**tRNA methyltransferase 10A (TRMT10A) in Chlorocebus sabaeus [A0A0D9QVR4]**

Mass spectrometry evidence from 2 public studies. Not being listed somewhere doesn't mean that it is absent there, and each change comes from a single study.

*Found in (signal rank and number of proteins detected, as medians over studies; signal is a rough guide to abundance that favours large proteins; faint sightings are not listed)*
  Vero E6 cells (Chlorocebus sabaeus with Severe acute respiratory syndrome coronavirus 2): rank 4100 of 6100 (1 study)
  Vero E6 cells: rank 4200 of 6100 (1 study)
  COS-7 cells: rank 5000 of 7900 (1 study)